# Cricetulus griseus I79_017443, Cytoskeleton-associated protein 4

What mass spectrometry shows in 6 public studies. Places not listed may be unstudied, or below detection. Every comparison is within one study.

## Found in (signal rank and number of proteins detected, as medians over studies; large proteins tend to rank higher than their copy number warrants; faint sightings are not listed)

- CHO-K1GS cells — no. 58 of 4700 (1 study)
- CHO-K1 cells — no. 160 of 3700 (4 studies, 71 to 580)
- V79 cells — no. 160 of 2200 (1 study)

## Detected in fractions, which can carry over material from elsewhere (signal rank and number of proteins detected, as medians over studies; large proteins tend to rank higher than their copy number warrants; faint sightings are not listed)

- CHO cells, subcellular fractions pooled — no. 43 of 4600 (1 study)